== SLC25A3 Uncharacterized protein in Cavia porcellus ==

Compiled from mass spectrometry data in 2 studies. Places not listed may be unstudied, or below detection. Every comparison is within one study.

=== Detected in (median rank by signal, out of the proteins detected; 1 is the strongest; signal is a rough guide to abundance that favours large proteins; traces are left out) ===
retina [no. 150 of 6600 (1 study)]
choroid [no. 420 of 6700 (1 study)]
cochlea [no. 190 of 1300 (1 study)]
sclera [no. 420 of 6100 (1 study)]